Title: BECN1 (Beclin-1), Sus scrofa [Q4A1L5]

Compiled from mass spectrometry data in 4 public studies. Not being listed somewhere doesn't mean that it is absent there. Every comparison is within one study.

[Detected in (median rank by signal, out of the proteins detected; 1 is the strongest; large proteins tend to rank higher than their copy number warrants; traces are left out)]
• endometrium: rank 2700 of 5100 (1 study)
• pancreatic ductal organoids: rank 4700 of 8300 (1 study)
• anterior pituitary cells: rank 4200 of 6400 (1 study)
• pituitary gland: rank 4400 of 6400 (1 study)